Title: Gosr2 Golgi SNAP receptor complex member 2 in Mus musculus [O35166]

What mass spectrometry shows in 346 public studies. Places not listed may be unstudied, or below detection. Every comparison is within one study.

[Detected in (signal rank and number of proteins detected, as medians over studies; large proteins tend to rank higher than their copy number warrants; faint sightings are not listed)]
Paneth cells (Mus musculus with Salmonella enterica) [#690 of 4600 (1 study)]
Paneth cells [#820 of 4600 (1 study)]
liver-recruited macrophages [#860 of 4600 (1 study)]
nucleus accumbens [#980 of 5400 (1 study)]
lacrimal gland [#530 of 1500 (1 study)]
pancreas [#1600 of 7400 (2 studies, 980 to 2100)]
lung tumor [#1400 of 5500 (1 study)]
MII oocytes [#1400 of 5200 (2 studies, 860 to 1900)]
fibroblasts [#1700 of 7900 (1 study)]
glomerulus [#1700 of 7400 (2 studies, 640 to 2700)]
pancreatic cancer organoids [#1400 of 5100 (1 study)]
cultured microglia [#1700 of 7000 (1 study)]
bone marrow inflammatory monocytes [#1700 of 6700 (1 study)]
spinal cord macrophages [#1900 of 8400 (1 study)]
splenic red pulp macrophages [#1700 of 6400 (1 study)]
pancreatic islets [#1600 of 5900 (5 studies, 850 to 2200)]
prostate [#1200 of 3100 (2 studies, 1100 to 1300)]
C2C12 myotubes [#1600 of 5300 (2 studies, 1300 to 1900)]
late 1-cell embryo [#1600 of 5200 (2 studies, 1300 to 1900)]
dorsal root ganglion [#2000 of 7900 (3 studies, 2000 to 2900)]
late 2-cell embryo [#1600 of 5200 (2 studies, 1300 to 2000)]
small cell lung cancer cells [#1800 of 5700 (1 study)]
mini-oocytes [#1900 of 6000 (1 study)]
marginal zone B cells [#1700 of 4900 (1 study)]
splenic marginal zone B cells [#1700 of 4900 (1 study)]
intestine [#2100 of 7600 (3 studies, 2000 to 2800)]
CLU177 cells [#1600 of 4100 (1 study)]
calvarial osteoblasts [#1800 of 4800 (1 study)]
submandibular gland [#1600 of 3900 (1 study)]
primary neurons [#2500 of 9200 (1 study)]
sublingual gland [#1700 of 3900 (1 study)]
bEnd.3 cells [#2000 of 5300 (2 studies)]
liver sinusoidal endothelial cells [#2200 of 6500 (1 study)]
hepatoma cells [#2600 of 8600 (1 study)]
naive CD4+ T cells [#1900 of 4500 (1 study)]
leukemia stem cells [#2200 of 6100 (2 studies, 1900 to 2500)]
cerebral microvessels [#1400 of 2300 (1 study)]
visceral adipose tissue [#2700 of 8700 (1 study)]
heart infarct border zone [#1600 of 2900 (1 study)]
bone marrow-derived macrophages [#2300 of 6200 (7 studies, 1600 to 3700)]
Hoxb8-derived macrophages [#2100 of 5100 (2 studies, 1500 to 2700)]
microglia [#2300 of 6100 (8 studies, middle half 1800 to 2500)]
peritoneal macrophages [#2500 of 6800 (1 study)]
primary hepatocytes [#2100 of 4900 (2 studies, 1700 to 2500)]
gastric epithelial cells [#2000 of 4400 (1 study)]
brain endothelial cells [#2100 of 4900 (4 studies, 2000 to 2500)]
subcutaneous adipose tissue [#2800 of 8700 (1 study)]
hepatocytes [#2500 of 6600 (3 studies, 1600 to 2600)]
kidney tubules [#2400 of 6100 (2 studies, 2300 to 2500)]
Neuro-2a cells [#2600 of 6900 (3 studies, 1000 to 2600)]
gastruloids [#2200 of 5000 (1 study)]
hematopoietic progenitor cells [#2600 of 6600 (1 study)]
induced regulatory T cells [#2000 of 3800 (1 study)]
colon [#2900 of 8200 (4 studies, 1700 to 4600)]
cortical thymic epithelial cells [#1800 of 2900 (1 study)]
CD8+ T cells [#2600 of 6500 (10 studies, middle half 2100 to 3200)]
GT1-7 cells [#2000 of 3700 (1 study)]
blastocyst [#2400 of 5200 (2 studies, 2200 to 2600)]
epididymal white adipose tissue [#2600 of 6200 (3 studies, 2200 to 3400)]
BMA3.1A7 cells [#2500 of 5500 (1 study)]
primary myoblasts [#2400 of 5000 (2 studies)]
round spermatids [#2800 of 7000 (1 study)]
activated splenocytes [#2400 of 5000 (1 study)]
CD4+ T cells [#2900 of 7100 (7 studies, 1900 to 4500)]
lung fibroblasts [#2900 of 7100 (1 study)]
full-grown oocytes [#2100 of 3800 (2 studies, 2000 to 2200)]
sperm [#2300 of 4600 (2 studies, 1700 to 2900)]
right atrium [#2500 of 5500 (2 studies, 2500 to 2600)]
lung adenocarcinoma cells [#2500 of 5500 (1 study)]
LM3 cells [#2600 of 5800 (1 study)]
alveolar type 2 cells [#2100 of 3700 (1 study)]
sciatic nerve [#2900 of 7000 (3 studies, 620 to 3300)]
spermatogonia [#2700 of 5900 (2 studies, 2200 to 3200)]
blood basophils [#2100 of 3700 (1 study)]
mast cells [#2800 of 6600 (1 study)]
peritoneal exudate cells [#2400 of 4700 (1 study)]
J774A.1 cells [#2700 of 5900 (1 study)]
left atrium [#2600 of 5300 (2 studies)]
dentate gyrus granule cell layer [#2200 of 3700 (1 study)]
embryonic fibroblasts [#2900 of 6700 (15 studies, middle half 2100 to 3900)]
hippocampal CA pyramidal cell layer [#2200 of 3800 (1 study)]
NIH-3T3 cells [#2900 of 6800 (3 studies, 2700 to 4600)]
spermatocytes [#3000 of 7000 (1 study)]
preosteoclasts [#2700 of 5600 (1 study)]
oocytes [#2200 of 3700 (3 studies, 1200 to 3700)]
gastrocnemius muscle [#2500 of 4700 (2 studies)]
mixed forebrain culture [#2100 of 3300 (1 study)]
reprogrammed hepatocytes [#2300 of 3800 (1 study)]
small intestine epithelium [#2600 of 4900 (1 study)]
adipose tissue [#3000 of 6500 (1 study)]
C2C12 cells [#3100 of 7200 (1 study)]
skeletal muscle [#2500 of 4600 (5 studies, 1700 to 3000)]
T cells [#2900 of 6100 (3 studies, 1600 to 3300)]
pericytes [#2600 of 5000 (1 study)]
astrocytes [#3100 of 6800 (2 studies, 2000 to 4200)]
activated B cells [#3300 of 7800 (2 studies, 2400 to 4300)]
lung neutrophils [#2300 of 3800 (1 study)]
peritoneal mast cells [#2600 of 4700 (1 study)]
T-cell blasts [#2500 of 4100 (1 study)]
embryonic cerebral cortex [#3000 of 6200 (2 studies, 2500 to 3500)]
bone marrow-derived dendritic cells [#2200 of 3200 (1 study)]
immortalized bone marrow-derived macrophages [#3100 of 6300 (1 study)]
spinal cord stem cell cultures [#2700 of 4900 (1 study)]
spleen [#3500 of 7800 (8 studies, middle half 2800 to 4300)]
heart left ventricle [#2500 of 4200 (1 study)]
liver [#2900 of 5400 (50 studies, middle half 2200 to 3400)]
soleus muscle [#2800 of 5000 (2 studies, 2500 to 3100)]
liver endothelial cells [#2500 of 4100 (1 study)]
quadriceps muscle [#2700 of 4700 (2 studies, 2500 to 2900)]
immortalized macrophages [#2800 of 4900 (1 study)]
forepaw [#2300 of 3500 (1 study)]
cortical cultures (Mus musculus with Human alphaherpesvirus 1) [#2500 of 4100 (1 study)]
cortical cultures [#2600 of 4200 (1 study)]
pancreatic epithelial cells [#2900 of 5400 (1 study)]
colon epithelium (Mus musculus with Citrobacter rodentium) [#3200 of 6300 (1 study)]
subcutaneous white adipose tissue [#3300 of 6900 (2 studies, 3200 to 3500)]
proximal colon [#3100 of 5900 (1 study)]
Th2 cells [#3400 of 7200 (2 studies, 3100 to 3700)]
back skin [#2400 of 3600 (1 study)]
intestinal epithelial cells [#3500 of 7300 (1 study)]
gonadal white adipocytes [#3600 of 7600 (1 study)]
hippocampal neurons [#3500 of 7300 (2 studies, 2300 to 4600)]
BV-2 cells [#3500 of 7100 (2 studies, 3100 to 3800)]
RAW264.7 cells [#3100 of 5700 (2 studies, 3000 to 3200)]
embryonic stem cells [#3000 of 5500 (12 studies, middle half 2600 to 3700)]
inhibitory forebrain neurons [#2500 of 3800 (1 study)]
ovary [#3700 of 7900 (1 study)]
MIN6 cells [#3200 of 5600 (2 studies, 1600 to 4800)]
forearm bone [#3400 of 6400 (1 study)]
paw skin [#3600 of 6900 (2 studies, 3000 to 4100)]
ileum [#3400 of 6100 (1 study)]
cytotoxic T cells [#3500 of 6700 (4 studies, 2800 to 3800)]
right ventricle [#3100 of 5100 (1 study)]
brown adipose tissue [#3200 of 5300 (4 studies, 2600 to 3900)]
cortical astrocytes [#3500 of 6500 (1 study)]
testis [#4000 of 8400 (3 studies, 3800 to 4600)]
femur [#3500 of 6200 (1 study)]
Hoxb8 progenitor cells [#3000 of 4800 (1 study)]
IMG microglial cells [#3900 of 7700 (2 studies, 3800 to 4000)]
B16 cells [#3300 of 5600 (1 study)]
kidney [#3800 of 7400 (7 studies, 1300 to 5100)]
stomach [#4000 of 8000 (2 studies, 3700 to 4300)]
lung [#3600 of 6300 (11 studies, middle half 2500 to 3800)]
Hepa 1-6 cells [#4000 of 7800 (1 study)]
cortical neurons [#3600 of 6500 (4 studies, 3200 to 5300)]
retina [#3500 of 6100 (5 studies, 1800 to 3600)]
left ventricle [#3200 of 4800 (2 studies, 3000 to 3300)]
colon (Mus musculus with Citrobacter rodentium) [#3200 of 4700 (1 study)]
distal colon [#3600 of 6000 (1 study)]
heart [#3300 of 5100 (6 studies, 1300 to 4500)]
blood myeloid cells [#3600 of 6000 (1 study)]
Ba/F3 cells [#3300 of 4900 (1 study)]
posterior presomitic mesoderm [#4000 of 7400 (1 study)]
colon epithelial cells [#3900 of 6800 (3 studies, 2100 to 5100)]
anterior presomitic mesoderm [#4100 of 7500 (1 study)]
retinal progenitor cells [#3300 of 4700 (1 study)]
pelvis [#3700 of 6100 (1 study)]
neocortex [#3400 of 5100 (1 study)]
AML12 cells [#3700 of 5800 (2 studies, 2600 to 4800)]
cerebellum [#4000 of 6700 (4 studies, 3900 to 4300)]
B cells [#4000 of 6800 (2 studies, 3200 to 4800)]
somites [#4200 of 7500 (1 study)]
MutuDC cells [#3600 of 5200 (1 study)]
MEF cells [#3600 of 5100 (1 study)]
mIMCD3 cells [#3700 of 5500 (1 study)]
brain [#4100 of 6700 (15 studies, middle half 3600 to 4800)]
cerebral cortex [#4100 of 6500 (4 studies, 1700 to 5900)]
blood progenitor cells [#4600 of 8300 (1 study)]
NSC-34 cells [#4100 of 6300 (1 study)]
glomeruli [#5100 of 9700 (1 study)]
prefrontal cortex [#4100 of 6200 (3 studies, 3500 to 4100)]
B16-F10 cells [#4400 of 7400 (1 study)]
thalamus [#4900 of 8800 (1 study)]
pancreatic cancer cells [#4400 of 7100 (1 study)]
AML cells [#3900 of 5600 (1 study)]
head [#4000 of 5800 (1 study)]
kidney glomerulus [#5000 of 8800 (1 study)]
striatum [#4500 of 7200 (4 studies, 3100 to 5400)]
hippocampus [#4300 of 6500 (5 studies, 1800 to 5100)]
embryo head [#4600 of 7400 (1 study)]
N9 microglia [#4300 of 6300 (1 study)]
hypothalamus [#4500 of 6700 (4 studies, 4000 to 4800)]
forebrain [#4800 of 7600 (1 study)]
ML-1 cells [#4700 of 7000 (1 study)]
thymus [#5100 of 7800 (3 studies, 2400 to 5400)]
thoracic aorta [#5400 of 7900 (1 study)]

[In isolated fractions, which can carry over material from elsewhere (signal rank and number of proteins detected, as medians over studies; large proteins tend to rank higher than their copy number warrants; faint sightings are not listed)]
bone marrow neutrophils, neutrophil extracellular traps [#530 of 4600 (1 study)]
mesothelial cells, membranes [#600 of 6000 (1 study)]
bone marrow, membranes [#1400 of 8500 (1 study)]
cortical neuron soma, soma [#1600 of 5800 (1 study)]

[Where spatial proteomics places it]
endoplasmic reticulum and golgi apparatus [E14TG2a cells]
endoplasmic reticulum-golgi intermediate compartment and cis-golgi [cortical neurons]

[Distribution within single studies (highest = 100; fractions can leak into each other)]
right atrium 100, left atrium 99, right ventricle 53, left ventricle 41
lung 100, spleen 45, thymus 35
late 1-cell embryo 100, MII oocytes 98, late 2-cell embryo 91, 4-cell embryo 81, down to morula 48
microglia 100, cultured microglia 77, BV-2 cells 23
dorsal root ganglion 100, sciatic nerve 44, dorsal spinal cord 41, paw skin 30
fractions of 4T1 cells: 2800 g pellet 100, large extracellular vesicles 41, small extracellular vesicles 12, blebbisomes 10

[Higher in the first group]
single pre-implantation mouse embryos; FOXO inhibitor vs none, both with L-carnitine under mTOR inhibitor for 5 days: 2.1-fold (n=5)
cytoplasmic fraction of bone marrow cells from INR leukemic mice co-cultured with bone marrow endothelial cells; Compound 27 Elovl1 inhibitor (5 days) vs vehicle: 1.8-fold (n=3)
primary CD4+ T cells from mice transduced with an empty vector; CD3/CD28 activation for 24 h vs non-stimulated, empty vector: 1.9-fold (n=4)
primary CD4+ T cells from mice transduced with an empty vector; CD3/CD28 activation for 48 h vs non-stimulated, empty vector: 2.1-fold (n=4)
mouse embryonic stem cell-derived gastruloids; 72 h vs 0 h: 1.6-fold (n=3)
mouse embryonic stem cell-derived gastruloids; 120 h vs 0 h: 1.5-fold (n=3)
mouse embryonic stem cell-derived gastruloids; 96 h vs 0 h: 1.6-fold (n=3)
mitochondria isolated from liver of adult C3H/HeJ mice; DEN-induced tumor vs saline-treated liver: 2.7-fold (n=8)
mitochondria isolated from liver of adult C3H/HeJ mice; DEN-induced tumor vs nontumor tissue of DEN-treated mice: 2.8-fold (n=9)
liver of BALB/c nude mice; SEKI melanoma xenograft cachexia vs tumour-free controls, males: 1.6-fold (n=2)

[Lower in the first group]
primary B cells from mouse lymph nodes; activated vs naive: 6.2-fold (n=3)
CD19+ B cells sorted from lymph nodes of adult C57BL/6 mice; LPS and IL-4 (24 h) vs naive: 1.6-fold (n=3)
B cells purified from lymph nodes of adult C57BL/6 mice; anti-CD40 (40 h) vs naive: 1.6-fold (n=3)
B cells purified from lymph nodes of adult C57BL/6 mice; anti-IgM (40 h) vs naive: 1.7-fold (n=3)
B cells purified from lymph nodes of adult C57BL/6 mice; anti-IgM + anti-CD40 (40 h) vs naive: 1.5-fold (n=3)
CD8+ T cells from wild-type mice; CD3/CD28 stimulation for 48 h vs not stimulated, Foxk1 knockout: 1.6-fold (n=4)
mouse embryonic fibroblasts and early iPSC colonies during reprogramming with Yamanaka factors; day 3 vs day 0 of reprogramming, CYLD-deficient: 1.5-fold (n=3)
medium conditioned for 24 h by gonadal white adipose tissue adipocytes from high-fat-diet-fed mice; medium from Atg7 knockout adipocytes vs medium from wild type adipocytes, both on high-fat diet: 1.7-fold (n=4)
liver of C57BL/6N-background mice; Apc/Smad4 intestinal cancer cachexia vs wild-type littermates, females: 1.4-fold (n=2)
liver of mice; long-acting glucagon analogue vs vehicle, chow diet: 1.6-fold (n=4)
sciatic nerve of C57BL/6J mice; 14-week-old vs 4-week-old females: 1.5-fold (n=3)
sorted male germ cells from mouse testis; early pachytene vs zygotene spermatocytes: 1.7-fold (n=3)

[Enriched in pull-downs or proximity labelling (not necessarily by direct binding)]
streptavidin pull-downs of V5-FZD4-BioID from mouse bEnd.3 brain endothelial cells vs streptavidin pull-downs of GFP-BioID from mouse bEnd.3 brain endothelial cells; FZD4-BioID pull-down vs GFP-BioID pull-down: 2.7-fold (n=2)

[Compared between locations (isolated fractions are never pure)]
Mus musculus; isolated brain endothelial cells vs full brain tissue: 4.1-fold higher (n=4)
Mus musculus; dorsal spinal cord vs dorsal root ganglia: 2.4-fold lower (n=6)
Mus musculus nuclear extract; kidney vs liver, ZT10: 1.8-fold lower (n=3)
heart tissue of mice; left atrium vs left ventricle: 2.4-fold higher (n=3)
hepatocytes sorted by CD73 and E-cadherin from mouse liver; lobule layer 8 vs lobule layer 1: 1.7-fold lower (n=5)
Mus musculus; liver vs brain: 1.5-fold higher (n=2)
Mus musculus; lung vs kidney: quantified only in lung (n=3)
heart tissue of mice; right atrium vs right ventricle: 1.9-fold higher (n=3)